# Bovine aortic endothelial cells deprived of glutamine and glucose for 8 hours: carboxylic acid metabolites

Cultured bovine aortic endothelial cells were switched to medium lacking both glutamine and glucose for 8 h and compared with cells in complete medium for the same time. Glucose is the main fuel for glycolysis in these cells, while glutamine feeds the TCA cycle through glutamate and alpha-ketoglutarate. A targeted panel of carboxylic acids was measured after chemical tagging.

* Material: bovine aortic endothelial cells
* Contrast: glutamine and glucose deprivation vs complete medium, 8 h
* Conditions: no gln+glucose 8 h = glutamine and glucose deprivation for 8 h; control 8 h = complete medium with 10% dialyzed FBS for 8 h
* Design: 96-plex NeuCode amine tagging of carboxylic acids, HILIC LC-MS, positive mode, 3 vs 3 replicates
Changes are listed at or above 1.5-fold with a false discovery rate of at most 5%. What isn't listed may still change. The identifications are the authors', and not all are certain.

Of 22 compounds compared, 3 were higher and 1 lower in “no gln+glucose 8 h” than in “control 8 h”.

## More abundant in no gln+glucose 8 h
name	fold
Pyruvic acid	14-fold
N-Acetylasparagine	8.5-fold
Fumaric acid	4-fold

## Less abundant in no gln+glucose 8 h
metabolite	fold
Pyroglutamic acid	4.3-fold

Pyroglutamic acid, which forms from glutamine and glutamate, decreases, as expected when glutamine is withdrawn. Pyruvic and fumaric acid rise. Pyruvate was still supplied in the deprivation medium, which may contribute to higher cellular pyruvate when glucose is absent.